**ZMO1364, Coproporphyrinogen-III oxidase, Zymomonas mobilis**

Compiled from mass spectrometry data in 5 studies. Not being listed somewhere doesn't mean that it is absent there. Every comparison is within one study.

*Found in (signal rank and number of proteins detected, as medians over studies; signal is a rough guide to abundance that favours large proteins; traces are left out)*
* cultured cells [#830 of 1500 (5 studies, 600 to 900)]

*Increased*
* extracellular fraction (culture supernatant) of Zymomonas mobilis ZM4 expressing Caulobacter crescentus glycosyl hydrolase GH3 | cellobiose-adapted growth vs glucose growth | 1.6x (n=3)
* extracellular fraction (culture supernatant) of Zymomonas mobilis ZM4 expressing Caulobacter crescentus glycosyl hydrolase GH3 | sucrose-adapted growth vs glucose growth | 2.1x (n=3)

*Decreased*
* Zymomonas mobilis ZM4 cultures grown anaerobically | 100% hydrolysate vs minimal medium | 1.6x (n=3)